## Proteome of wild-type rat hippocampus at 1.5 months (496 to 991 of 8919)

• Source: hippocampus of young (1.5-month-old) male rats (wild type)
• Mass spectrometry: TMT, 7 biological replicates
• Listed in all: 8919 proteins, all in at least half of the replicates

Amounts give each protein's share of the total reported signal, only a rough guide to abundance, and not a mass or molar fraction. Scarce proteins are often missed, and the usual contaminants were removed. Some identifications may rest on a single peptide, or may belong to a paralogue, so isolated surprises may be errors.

| rank | gene name | protein id | amount (%) |
| --- | --- | --- | --- |
| 496 | Cplx2 | P84087 | 0.044 |
| 497 | Asrgl1 | Q8VI04 | 0.043 |
| 498 | Myo6 | D4A5I9 | 0.043 |
| 499 | Acad9 | B1WC61 | 0.043 |
| 500 | Rab7a | P09527 | 0.043 |
| 501 | Eif4g1 | D3ZU13 | 0.043 |
| 502 | Rap1b | Q62636 | 0.043 |
| 503 | Mt-co2 | P00406 | 0.043 |
| 504 | Nf1 | F1LM28 | 0.043 |
| 505 | Arpc5 | Q4KLF8 | 0.043 |
| 506 | Cyrib | B2GUZ9 | 0.043 |
| 507 | Gphn | Q03555 | 0.043 |
| 508 | Mog | Q63345 | 0.043 |
| 509 | Gnb1 | P54311 | 0.043 |
| 510 | Dync1li1 | G3V7G0 | 0.043 |
| 511 | Ezr | P31977 | 0.043 |
| 512 | Phgdh | O08651 | 0.043 |
| 513 | Idh3g | Q5XIJ3 | 0.043 |
| 514 | Prkar2b | P12369 | 0.043 |
| 515 | Fkbp4 | Q9QVC8 | 0.043 |
| 516 | Akr1b1 | P07943 | 0.042 |
| 517 | Skp1 | A0A0G2K4X8 | 0.042 |
| 518 | Flna | C0JPT7 | 0.042 |
| 519 | Sptbn4 | A0A0G2K677 | 0.042 |
| 520 | Ppp5c | P53042 | 0.042 |
| 521 | Ahnak | A0A0G2JUA5 | 0.042 |
| 522 | Prdx3 | G3V7I0 | 0.042 |
| 523 | Rtcb | Q6AYT3 | 0.042 |
| 524 | Stx1a | P32851 | 0.042 |
| 525 | Trap1 | Q5XHZ0 | 0.042 |
| 526 | Adap1 | O88768 | 0.042 |
| 527 | Aldh7a1 | Q64057 | 0.042 |
| 528 | Uso1 | P41542 | 0.042 |
| 529 | Slc3a2 | A0A0H2UHQ0 | 0.042 |
| 530 | Acsbg1 | Q924N5 | 0.042 |
| 531 | Acsl6 | A0A0A6YYM0 | 0.042 |
| 532 | Nherf1 | Q9JJ19 | 0.042 |
| 533 | Septin2 | Q91Y81 | 0.041 |
| 534 | Nono | Q5FVM4 | 0.041 |
| 535 | Ddx5 | Q6AYI1 | 0.041 |
| 536 | Rps2 | P27952 | 0.041 |
| 537 | Srgap3 | F1M5M9 | 0.041 |
| 538 | Add3 | A0A0G2JW28 | 0.041 |
| 539 | Htt | G3V9P7 | 0.041 |
| 540 | Pak3 | Q62829 | 0.041 |
| 541 | Prep | O70196 | 0.041 |
| 542 | Dars1 | P15178 | 0.041 |
| 543 | Mtpn | P62775 | 0.041 |
| 544 | Prkaca | A1L1M0 | 0.041 |
| 545 | Yars1 | A0A0H2UHG0 | 0.041 |
| 546 | Clip1 | Q9JK25 | 0.041 |
| 547 | Phyhipl | Q6AYN4 | 0.041 |
| 548 | Ivd | P12007 | 0.041 |
| 549 | Atad3a | Q3KRE0 | 0.041 |
| 550 | Atp2b4 | Q64542 | 0.041 |
| 551 | Cox5b | P12075 | 0.04 |
| 552 | Por | P00388 | 0.04 |
| 553 | Pacs1 | O88588 | 0.04 |
| 554 | Usp14 | Q5U2N2 | 0.04 |
| 555 | H2afx | D3ZXP3 | 0.04 |
| 556 | Mpp2 | D3ZAA9 | 0.04 |
| 557 | Csde1 | P18395 | 0.04 |
| 558 | Psmd3 | Q5U2S7 | 0.04 |
| 559 | Xpo1 | Q80U96 | 0.04 |
| 560 | Mtcl3 | D4A0A1 | 0.04 |
| 561 | G6pdx | P05370 | 0.04 |
| 562 | Dnm3 | Q08877 | 0.04 |
| 563 | Ncam2 | F1M8G9 | 0.04 |
| 564 | Cask | A0A0G2K2L8 | 0.04 |
| 565 | Sec31a | Q9Z2Q1 | 0.04 |
| 566 | Snrnp200 | F1LNJ2 | 0.04 |
| 567 | Adam22 | M0R5P8 | 0.04 |
| 568 | Ppp1ca | P62138 | 0.04 |
| 569 | Lonp1 | Q924S5 | 0.04 |
| 570 | Anxa11 | Q5XI77 | 0.04 |
| 571 | Dhx9 | D4A9D6 | 0.039 |
| 572 | Sars1 | A0A0G2JZG7 | 0.039 |
| 573 | Kif1a | F1M4A4 | 0.039 |
| 574 | Mag | P07722 | 0.039 |
| 575 | Rnpep | O09175 | 0.039 |
| 576 | Bdh1 | P29147 | 0.039 |
| 577 | Napa | P54921 | 0.039 |
| 578 | Pdia6 | A0A0G2JSZ5 | 0.039 |
| 579 | Ugp2 | Q4V8I9 | 0.039 |
| 580 | Pdhx | A0A0G2JZH8 | 0.039 |
| 581 | Dlg3 | Q62936 | 0.039 |
| 582 | Sod2 | P07895 | 0.039 |
| 583 | Glod4 | Q5I0D1 | 0.039 |
| 584 | Vcan | Q9ERB4 | 0.039 |
| 585 | Pgd | P85968 | 0.039 |
| 586 | Lars1 | Q5PPJ6 | 0.039 |
| 587 | Ndufs3 | D3ZG43 | 0.039 |
| 588 | Abi1 | Q9QZM5 | 0.039 |
| 589 | Etfdh | Q66HF3 | 0.039 |
| 590 | Cab39 | A0A0G2JZH0 | 0.039 |
| 591 | Trio | F1M0Z1 | 0.039 |
| 592 | Psmc2 | G3V7L6 | 0.038 |
| 593 | Trim2 | D3ZQG6 | 0.038 |
| 594 | Ddx17 | A0A096MIX2 | 0.038 |
| 595 | Shank3 | Q9JLU4 | 0.038 |
| 596 | Slk | G3V7I8 | 0.038 |
| 597 | Tpr | F1MA98 | 0.038 |
| 598 | Vars1 | Q04462 | 0.038 |
| 599 | Psma1 | P18420 | 0.038 |
| 600 | Vps13c | D4A4K4 | 0.038 |
| 601 | Impa1 | F1M978 | 0.038 |
| 602 | Cul3 | B5DF89 | 0.038 |
| 603 | Usp7 | Q4VSI4 | 0.038 |
| 604 | Rps3a | P49242 | 0.038 |
| 605 | Gripap1 | Q9JHZ4 | 0.038 |
| 606 | Myh11 | E9PTU4 | 0.038 |
| 607 | Maob | P19643 | 0.038 |
| 608 | Rps16 | P62250 | 0.038 |
| 609 | Hp1bp3 | Q6P747 | 0.038 |
| 610 | Relch | D3ZJ01 | 0.037 |
| 611 | Dock4 | F1LZ81 | 0.037 |
| 612 | Kcnab2 | P62483 | 0.037 |
| 613 | Septin9 | F1LN75 | 0.037 |
| 614 | Pgm2l1 | D3Z955 | 0.037 |
| 615 | Vamp2 | P63045 | 0.037 |
| 616 | Hist2h3c2 | D3ZJ08 | 0.037 |
| 617 | Nrxn3 | Q07310 | 0.037 |
| 618 | Ahsa1 | B0BN63 | 0.037 |
| 619 | Rps19l2 | A0A0H2UI38 | 0.037 |
| 620 | Suclg1 | A0A0H2UHE1 | 0.037 |
| 621 | Ppp1r9b | O35274 | 0.037 |
| 622 | Pls3 | Q63598 | 0.037 |
| 623 | Pgm3 | B2RYN0 | 0.037 |
| 624 | Ganab | D3ZAN3 | 0.037 |
| 625 | Gcn1 | F1LRI5 | 0.037 |
| 626 | Grb2 | P62994 | 0.037 |
| 627 | Calb2 | P47728 | 0.037 |
| 628 | Psmc3 | Q6P6U2 | 0.037 |
| 629 | Pgrmc1 | P70580 | 0.037 |
| 630 | Gpd1l | D3ZAP9 | 0.037 |
| 631 | Ppp1r9a | O35867 | 0.037 |
| 632 | Cndp2 | Q6Q0N1 | 0.037 |
| 633 | Copb2 | O35142 | 0.037 |
| 634 | Cadm3 | A0A0G2K872 | 0.037 |
| 635 | Aldh2 | F1LN88 | 0.036 |
| 636 | St13 | P50503 | 0.036 |
| 637 | Tjp1 | A0A0G2K2P5 | 0.036 |
| 638 | Dbnl | Q9JHL4 | 0.036 |
| 639 | Ptpn11 | P41499 | 0.036 |
| 640 | Dstn | Q7M0E3 | 0.036 |
| 641 | Rasgrf2 | Q99JE4 | 0.036 |
| 642 | Plxna1 | D3Z981 | 0.036 |
| 643 | Epha4 | D3ZZK3 | 0.036 |
| 644 | Mapre2 | Q3B8Q0 | 0.036 |
| 645 | Pnp | P85973 | 0.036 |
| 646 | A1m | Q63041 | 0.036 |
| 647 | Eps15l1 | D3ZJR1 | 0.036 |
| 648 | Ak5 | M0R7U1 | 0.036 |
| 649 | Prpf8 | G3V6H2 | 0.036 |
| 650 | Kit | A0A0G2JTL4 | 0.036 |
| 651 | Xpnpep1 | O54975 | 0.036 |
| 652 | Iars1 | F1LS86 | 0.036 |
| 653 | Ctsd | P24268 | 0.036 |
| 654 | Arhgap35 | P81128 | 0.036 |
| 655 | Hnrnpr | Q566E4 | 0.036 |
| 656 | Nsfl1c | O35987 | 0.036 |
| 657 | Map7d2 | D4A4L4 | 0.035 |
| 658 | Alcam | O35112 | 0.035 |
| 659 | Rps9 | P29314 | 0.035 |
| 660 | Psma3 | P18422 | 0.035 |
| 661 | Afg3l2 | F1LN92 | 0.035 |
| 662 | Iars2 | A0A0G2K261 | 0.035 |
| 663 | Psip1 | F1SW39 | 0.035 |
| 664 | Ctnna1 | Q5U302 | 0.035 |
| 665 | Rdx | E9PT65 | 0.035 |
| 666 | Arfgef2 | Q7TSU1 | 0.035 |
| 667 | Phyhip | Q568Z9 | 0.035 |
| 668 | Tom1l2 | A0A0G2K9L2 | 0.035 |
| 669 | Pea15 | Q5U318 | 0.035 |
| 670 | Prepl | A0A0G2JX67 | 0.035 |
| 671 | Pip4k2b | O88377 | 0.035 |
| 672 | Ndufb10 | D4A0T0 | 0.035 |
| 673 | Ipo5 | D4A781 | 0.035 |
| 674 | Sh3glb2 | A0A0G2K9P4 | 0.035 |
| 675 | Rab11b | O35509 | 0.035 |
| 676 | Lancl2 | Q68FQ9 | 0.035 |
| 677 | Psmc1 | P62193 | 0.034 |
| 678 | Calb1 | P07171 | 0.034 |
| 679 | Gsta3 | P04904 | 0.034 |
| 680 | Hnrnpul2 | D4ABT8 | 0.034 |
| 681 | Ppa1 | F7EPH4 | 0.034 |
| 682 | Atic | O35567 | 0.034 |
| 683 | Homer1 | A0A0H2UI35 | 0.034 |
| 684 | Tars1 | A0A0G2K9V6 | 0.034 |
| 685 | Nars1 | F1LPV0 | 0.034 |
| 686 | Mars1 | D3Z941 | 0.034 |
| 687 | Cnksr2 | Q9Z1T4 | 0.034 |
| 688 | Dnaja2 | Q5M9H7 | 0.034 |
| 689 | Glo1 | Q6P7Q4 | 0.034 |
| 690 | Arpc4 | B2RZ72 | 0.034 |
| 691 | Sfxn1 | Q6AYS2 | 0.034 |
| 692 | Cul2 | A0A0G2K761 | 0.034 |
| 693 | Plppr4 | G3V864 | 0.034 |
| 694 | Otub1 | B2RYG6 | 0.034 |
| 695 | Cltb | P08082 | 0.034 |
| 696 | Slc17a7 | Q62634 | 0.034 |
| 697 | Cd47 | A0A0G2JTH4 | 0.034 |
| 698 | Samm50 | Q6AXV4 | 0.034 |
| 699 | Myh14 | F1LNF0 | 0.033 |
| 700 | Camk1d | F1LVR4 | 0.033 |
| 701 | Coro2b | F1LMV9 | 0.033 |
| 702 | Psmc4 | Q63570 | 0.033 |
| 703 | Nos1 | D3ZEW7 | 0.033 |
| 704 | Rad23b | Q4KMA2 | 0.033 |
| 705 | Gsto1 | Q9Z339 | 0.033 |
| 706 | Upf1 | F1LY19 | 0.033 |
| 707 | Rplp0 | P19945 | 0.033 |
| 708 | Cadm2 | A0A0A0MY16 | 0.033 |
| 709 | Pfkl | P30835 | 0.033 |
| 710 | Hnrnpa1 | P04256 | 0.033 |
| 711 | Mif | P30904 | 0.033 |
| 712 | Atp6v1f | P50408 | 0.033 |
| 713 | Psmd11 | F1LMZ8 | 0.033 |
| 714 | Adh5 | P12711 | 0.033 |
| 715 | Ensa | P60841 | 0.033 |
| 716 | Wars1 | Q6P7B0 | 0.033 |
| 717 | Itpka | P17105 | 0.033 |
| 718 | Kif5b | Q2PQA9 | 0.033 |
| 719 | Rars1 | P40329 | 0.033 |
| 720 | Rpl7a | P62425 | 0.033 |
| 721 | Atp5me | P29419 | 0.033 |
| 722 | Mthfd1l | B2GUZ3 | 0.033 |
| 723 | Gmps | Q4V7C6 | 0.033 |
| 724 | Ptprd | M0RB22 | 0.033 |
| 725 | Clasp1 | A0A0G2JUI5 | 0.033 |
| 726 | Iqgap2 | F1LW74 | 0.033 |
| 727 | Ppp1r12a | A0A0G2JWJ0 | 0.033 |
| 728 | Slc12a2 | E9PTX9 | 0.033 |
| 729 | Psma4 | P21670 | 0.033 |
| 730 | Ndufv2 | P19234 | 0.033 |
| 731 | Rpl8 | P62919 | 0.033 |
| 732 | Myl12b | A0A0G2JSW0 | 0.033 |
| 733 | Mapk10 | A0A0U1RRS7 | 0.033 |
| 734 | Igsf8 | A0A140TAA1 | 0.032 |
| 735 | Ctnnd2 | F1M787 | 0.032 |
| 736 | Ndufs8 | B0BNE6 | 0.032 |
| 737 | Acaca | P11497 | 0.032 |
| 738 | Brsk1 | B2DD29 | 0.032 |
| 739 | Slc27a1 | Q6GMM8 | 0.032 |
| 740 | Sncg | A0A0G2K0T6 | 0.032 |
| 741 | Me1 | A0A0G2K1S6 | 0.032 |
| 742 | Ykt6 | Q5EGY4 | 0.032 |
| 743 | Sik3 | M0RD40 | 0.032 |
| 744 | Atp6v1g2 | Q8R2H0 | 0.032 |
| 745 | Vcpip1 | Q8CF97 | 0.032 |
| 746 | Cttnbp2 | Q2IBD4 | 0.032 |
| 747 | Gsk3a | P18265 | 0.032 |
| 748 | Wdr47 | G3V9M3 | 0.032 |
| 749 | Cse1l | D3ZPR0 | 0.032 |
| 750 | Rps10 | P63326 | 0.032 |
| 751 | Nrgn | Q04940 | 0.032 |
| 752 | Psmc5 | P62198 | 0.032 |
| 753 | Ddah1 | O08557 | 0.032 |
| 754 | Chchd3 | D3ZUX5 | 0.032 |
| 755 | Arhgef7 | A0A0G2QC21 | 0.032 |
| 756 | Syncrip | M0R735 | 0.032 |
| 757 | Dpp10 | Q6Q629 | 0.032 |
| 758 | Prxl2a | Q6AXX6 | 0.032 |
| 759 | Ppm1e | Q80Z30 | 0.032 |
| 760 | Rabgap1 | D3ZX42 | 0.031 |
| 761 | Grm3 | P31422 | 0.031 |
| 762 | Elmo2 | G3V982 | 0.031 |
| 763 | Ampd2 | Q02356 | 0.031 |
| 764 | Ddt | P80254 | 0.031 |
| 765 | Cops4 | Q68FS2 | 0.031 |
| 766 | Cul5 | Q9JJ31 | 0.031 |
| 767 | Capza2 | Q3T1K5 | 0.031 |
| 768 | Alg2 | G3V6U3 | 0.031 |
| 769 | Gstm5 | Q9Z1B2 | 0.031 |
| 770 | Hnrnpc | A0A140TAI3 | 0.031 |
| 771 | Rabep1 | O35550 | 0.031 |
| 772 | Nme1 | Q05982 | 0.031 |
| 773 | Etl4 | M0R5H1 | 0.031 |
| 774 | Akap5 | F1LPP6 | 0.031 |
| 775 | Aldh9a1 | A0A0G2JSI1 | 0.031 |
| 776 | Diras2 | D3ZHX3 | 0.031 |
| 777 | Dync1i1 | G3V792 | 0.031 |
| 778 | Eif3c | B5DFC8 | 0.031 |
| 779 | Cul1 | B1WBY1 | 0.031 |
| 780 | Pcca | A0A0G2K401 | 0.031 |
| 781 | Rab12 | P35284 | 0.031 |
| 782 | Psma7 | A0A0G2K0W9 | 0.031 |
| 783 | Hnrnpa3 | Q6URK4 | 0.031 |
| 784 | Rap1gap | F1LV89 | 0.031 |
| 785 | Acsf2 | Q499N5 | 0.031 |
| 786 | Adcy9 | M0R5U4 | 0.031 |
| 787 | Ssb | P38656 | 0.031 |
| 788 | Strn | G3V6L8 | 0.031 |
| 789 | Rpl7 | B0K031 | 0.031 |
| 790 | Anks1b | P0C6S7 | 0.031 |
| 791 | Myl6 | A0A0G2K6J5 | 0.031 |
| 792 | Txn | P11232 | 0.031 |
| 793 | Prkar2a | P12368 | 0.031 |
| 794 | Mark2 | O08679 | 0.031 |
| 795 | Camk2g | P11730 | 0.031 |
| 796 | Coro1b | G3V940 | 0.031 |
| 797 | Rps11 | P62282 | 0.031 |
| 798 | Eif5 | Q07205 | 0.031 |
| 799 | Cdc42 | A0A0G2JSM8 | 0.031 |
| 800 | Gnaz | P19627 | 0.031 |
| 801 | Sf3b3 | E9PT66 | 0.03 |
| 802 | Csrp1 | P47875 | 0.03 |
| 803 | Psmd6 | Q6PCT9 | 0.03 |
| 804 | Hcn1 | Q9JKB0 | 0.03 |
| 805 | Rplp2 | P02401 | 0.03 |
| 806 | Rps7 | P62083 | 0.03 |
| 807 | Synpo | Q9Z327 | 0.03 |
| 808 | Ddx39b | Q63413 | 0.03 |
| 809 | Pip5k1c | F1M8H6 | 0.03 |
| 810 | Negr1 | Q9Z0J8 | 0.03 |
| 811 | Rpl24 | P83732 | 0.03 |
| 812 | Wdfy3 | A0A0G2K9M4 | 0.03 |
| 813 | Dlgap1 | G3V849 | 0.03 |
| 814 | Rnf14 | Q3ZAU6 | 0.03 |
| 815 | Exoc4 | Q62824 | 0.03 |
| 816 | Rab6a | A0A0H2UHP9 | 0.03 |
| 817 | Celf2 | Z4YNP1 | 0.03 |
| 818 | Cdc37 | A0A140TAG9 | 0.03 |
| 819 | Cacnb1 | G3V6K8 | 0.03 |
| 820 | Appl1 | D3ZWA8 | 0.03 |
| 821 | Hip1r | F1LML7 | 0.03 |
| 822 | Npm1 | P13084 | 0.029 |
| 823 | Ogdhl | D3ZQD3 | 0.029 |
| 824 | Rab1b | G3V6H0 | 0.029 |
| 825 | Ran | P62828 | 0.029 |
| 826 | Ppp2r5d | F1MAA3 | 0.029 |
| 827 | Rala | P63322 | 0.029 |
| 828 | Acadvl | Q5M9H2 | 0.029 |
| 829 | Rps27a | P62982 | 0.029 |
| 830 | Dclk2 | Q5MPA9 | 0.029 |
| 831 | Pkp4 | F1M2K6 | 0.029 |
| 832 | Ptges3 | P83868 | 0.029 |
| 833 | Sorbs2 | F1LPM3 | 0.029 |
| 834 | Ndufs5 | B5DEL8 | 0.029 |
| 835 | Rpsa | P38983 | 0.029 |
| 836 | Eef1b2 | A6IPG1 | 0.029 |
| 837 | Lta4h | P30349 | 0.029 |
| 838 | Nomo1 | D3ZSA9 | 0.029 |
| 839 | Tceal5 | M0RDJ7 | 0.029 |
| 840 | Rap2a | A0A0G2JTW1 | 0.029 |
| 841 | Lamb2 | P15800 | 0.029 |
| 842 | Anxa3 | P14669 | 0.029 |
| 843 | Psma6 | P60901 | 0.029 |
| 844 | Ube2o | F1M403 | 0.029 |
| 845 | Hbb-b1 | Q62669 | 0.029 |
| 846 | Akap12 | Q5QD51 | 0.029 |
| 847 | Sfxn3 | Q9JHY2 | 0.029 |
| 848 | Rps15a | P62246 | 0.029 |
| 849 | Tpt1 | P63029 | 0.029 |
| 850 | Erp29 | P52555 | 0.028 |
| 851 | Fabp5 | P55053 | 0.028 |
| 852 | Cnot1 | G3V7M0 | 0.028 |
| 853 | Scp2 | F1LQ55 | 0.028 |
| 854 | Ptpa | B2RYQ2 | 0.028 |
| 855 | Hectd4 | F1LZX5 | 0.028 |
| 856 | Oga | A0A0H2UI10 | 0.028 |
| 857 | Fyn | Q62844 | 0.028 |
| 858 | Rac1 | Q6RUV5 | 0.028 |
| 859 | Vps13a | D4A899 | 0.028 |
| 860 | Rab35 | Q5U316 | 0.028 |
| 861 | Gk | D3ZCI0 | 0.028 |
| 862 | Wipf3 | Q9Z0G8 | 0.028 |
| 863 | Rhog | Q32PX6 | 0.028 |
| 864 | Nptx1 | P47971 | 0.028 |
| 865 | Pa2g4 | Q6AYD3 | 0.028 |
| 866 | Gria3 | P19492 | 0.028 |
| 867 | Ppfia2 | F1M8A4 | 0.028 |
| 868 | Ppp3cb | P20651 | 0.028 |
| 869 | Rabggta | Q08602 | 0.028 |
| 870 | Tagln | A0A0G2JWK7 | 0.028 |
| 871 | Prkcsh | B1WC34 | 0.028 |
| 872 | Ppp2r2a | P36876 | 0.028 |
| 873 | Lancl1 | Q9QX69 | 0.028 |
| 874 | Ppme1 | Q4FZT2 | 0.028 |
| 875 | Camkk1 | P97756 | 0.028 |
| 876 | Kars1 | Q5XIM7 | 0.028 |
| 877 | Cyc1 | D3ZFQ8 | 0.028 |
| 878 | Ppib | P24368 | 0.027 |
| 879 | Qdpr | P11348 | 0.027 |
| 880 | Sipa1l1 | A0A0G2KAW2 | 0.027 |
| 881 | Camk2d | P15791 | 0.027 |
| 882 | Rasgrf1 | P28818 | 0.027 |
| 883 | Arcn1 | Q66H80 | 0.027 |
| 884 | Gspt1 | Q6AYD5 | 0.027 |
| 885 | Plxnb1 | D3ZDX5 | 0.027 |
| 886 | Aldh4a1 | A0A0G2JVM0 | 0.027 |
| 887 | Nedd4 | A0A0G2K8P3 | 0.027 |
| 888 | Prkar1a | P09456 | 0.027 |
| 889 | Pcyox1 | Q99ML5 | 0.027 |
| 890 | Gnas | P63095 | 0.027 |
| 891 | Txnl1 | A0A0G2K737 | 0.027 |
| 892 | Eif3b | Q4G061 | 0.027 |
| 893 | Psmd12 | Q5XIC6 | 0.027 |
| 894 | Rgs7 | D3ZWG2 | 0.027 |
| 895 | Gnb5 | P62882 | 0.027 |
| 896 | Tbcb | Q1RP74 | 0.027 |
| 897 | Chgb | O35314 | 0.027 |
| 898 | Rpl5 | P09895 | 0.027 |
| 899 | Flot2 | Q9Z2S9 | 0.027 |
| 900 | Vps50 | F1LSG8 | 0.027 |
| 901 | Spag9 | E9PSJ4 | 0.027 |
| 902 | Ahcyl1 | B5DFN2 | 0.027 |
| 903 | Ndufa13 | D3ZE15 | 0.027 |
| 904 | Inpp4a | D3ZBL5 | 0.027 |
| 905 | Phf24 | D3ZB78 | 0.027 |
| 906 | Srsf1 | D4A9L2 | 0.027 |
| 907 | Capn2 | Q07009 | 0.027 |
| 908 | Ylpm1 | A0A0G2JYQ3 | 0.027 |
| 909 | Cmpk1 | Q4KM73 | 0.027 |
| 910 | Etfb | Q68FU3 | 0.027 |
| 911 | Impact | Q5GFD9 | 0.027 |
| 912 | Qars1 | Q66H61 | 0.027 |
| 913 | Dbi | P11030 | 0.027 |
| 914 | Rcn2 | Q62703 | 0.027 |
| 915 | Dgkg | P49620 | 0.027 |
| 916 | Strap | Q5XIG8 | 0.027 |
| 917 | Cpne4 | F1M0Z3 | 0.026 |
| 918 | Ccar2 | F1LM55 | 0.026 |
| 919 | Thy1 | P01830 | 0.026 |
| 920 | Ube2v1 | D3ZFY8 | 0.026 |
| 921 | Acsl1 | P18163 | 0.026 |
| 922 | Rpl13 | P41123 | 0.026 |
| 923 | Nav1 | D4A5I4 | 0.026 |
| 924 | Sh3bgrl3 | B2RZ27 | 0.026 |
| 925 | Gja1 | P08050 | 0.026 |
| 926 | Scamp5 | A0A0G2K464 | 0.026 |
| 927 | Mtdh | Q9Z1W6 | 0.026 |
| 928 | Flot1 | Q9Z1E1 | 0.026 |
| 929 | Cntn2 | G3V758 | 0.026 |
| 930 | Ranbp2 | M0R3M4 | 0.026 |
| 931 | Ehd1 | Q641Z6 | 0.026 |
| 932 | Snph | B5DF41 | 0.026 |
| 933 | Timm44 | O35094 | 0.026 |
| 934 | Gabra2 | F1LMU7 | 0.026 |
| 935 | Serbp1 | Q6AXS5 | 0.026 |
| 936 | Blvra | P46844 | 0.026 |
| 937 | Hprt1 | P27605 | 0.026 |
| 938 | Reep5 | B2RZ37 | 0.026 |
| 939 | Pfas | A0A0G2JTN4 | 0.026 |
| 940 | Txnrd1 | R9PXU4 | 0.026 |
| 941 | Stxbp5 | Q9WU70 | 0.026 |
| 942 | Smarcc2 | D4A510 | 0.026 |
| 943 | Cacybp | Q6AYK6 | 0.026 |
| 944 | Fabp7 | P55051 | 0.026 |
| 945 | Cpne7 | H1UBN0 | 0.026 |
| 946 | Safb | A0A0G2JZI0 | 0.026 |
| 947 | Vps26b | B1WBS4 | 0.026 |
| 948 | Abce1 | D3ZD23 | 0.026 |
| 949 | S100b | P04631 | 0.026 |
| 950 | Ube2m | D3ZNQ6 | 0.026 |
| 951 | Cbr1 | P47727 | 0.026 |
| 952 | Lmnb2 | D3ZLC1 | 0.026 |
| 953 | Cldn11 | Q6IRG7 | 0.026 |
| 954 | Camsap2 | D4AEC2 | 0.026 |
| 955 | Olfm1 | Q62609 | 0.026 |
| 956 | Ilf3 | A0A0G2K2T6 | 0.026 |
| 957 | Sae1 | Q6AXQ0 | 0.026 |
| 958 | Ctbp1 | F7FG31 | 0.026 |
| 959 | Hpcal4 | P35332 | 0.026 |
| 960 | Limch1 | F1M392 | 0.025 |
| 961 | Tnik | A0A0G2K490 | 0.025 |
| 962 | Sh3gl1 | O35964 | 0.025 |
| 963 | Gstp1 | P04906 | 0.025 |
| 964 | Vps29 | B2RZ78 | 0.025 |
| 965 | Arhgap21 | F1LXQ7 | 0.025 |
| 966 | Ppp2r5e | A0A0G2JTA1 | 0.025 |
| 967 | Pitpnm1 | Q5U2N3 | 0.025 |
| 968 | Auh | F1LU71 | 0.025 |
| 969 | Tjp2 | Q3ZB99 | 0.025 |
| 970 | Exoc2 | O54921 | 0.025 |
| 971 | Nipsnap2 | Q5RK08 | 0.025 |
| 972 | Kif3b | D3ZI07 | 0.025 |
| 973 | Eef1d | Q68FR9 | 0.025 |
| 974 | Pdia4 | G3V6T7 | 0.025 |
| 975 | Hgs | A0A140TAH1 | 0.025 |
| 976 | Sec23a | B5DFC3 | 0.025 |
| 977 | Ncald | Q5PQN0 | 0.025 |
| 978 | Scai | F1M3P6 | 0.025 |
| 979 | Pak1 | P35465 | 0.025 |
| 980 | Farsb | Q68FT7 | 0.025 |
| 981 | Gabbr2 | O88871 | 0.025 |
| 982 | Tenm4 | F1LZ38 | 0.025 |
| 983 | Farp1 | F1LYQ8 | 0.025 |
| 984 | Oat | P04182 | 0.025 |
| 985 | Camkk2 | O88831 | 0.025 |
| 986 | Srgap2 | D4A208 | 0.025 |
| 987 | Arpc5l | A1L108 | 0.025 |
| 988 | Fubp1 | Q32PX7 | 0.025 |
| 989 | Psap | F7EPE0 | 0.025 |
| 990 | Ctnnd1 | D3ZZZ9 | 0.025 |
| 991 | Anxa7 | Q6IRJ7 | 0.025 |